# Lipid changes after DOPC supplementation in wild-type human HAP1 cells

Wild-type HAP1 cells were given the phospholipid DOPC (dioleoyl phosphatidylcholine, with two 18:1 oleoyl chains) or PBS for 20 hours. Their anionic lipids, including bis(monoacylglycero)phosphate (BMP), were then profiled by targeted LC-MS/MS. DOPC served as a comparison lipid for a BMP precursor in a study on how lysosomal polyamines interfere with BMP-dependent glucocerebrosidase activity.

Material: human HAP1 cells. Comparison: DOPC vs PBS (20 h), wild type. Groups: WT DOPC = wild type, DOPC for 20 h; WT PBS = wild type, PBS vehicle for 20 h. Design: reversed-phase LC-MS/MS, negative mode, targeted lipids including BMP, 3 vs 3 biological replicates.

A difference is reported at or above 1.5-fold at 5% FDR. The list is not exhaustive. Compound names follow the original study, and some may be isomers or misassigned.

Of 64 compounds tested, 1 was higher and none lower in “WT DOPC” than in “WT PBS”.

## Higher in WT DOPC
BMP 18:1_18:1: 2.6-fold, 3/3 agree.

The species that rises, BMP 18:1_18:1, carries the same oleoyl chains as the supplied DOPC. This points to uptake of DOPC and remodelling of its acyl chains into the lysosomal lipid BMP.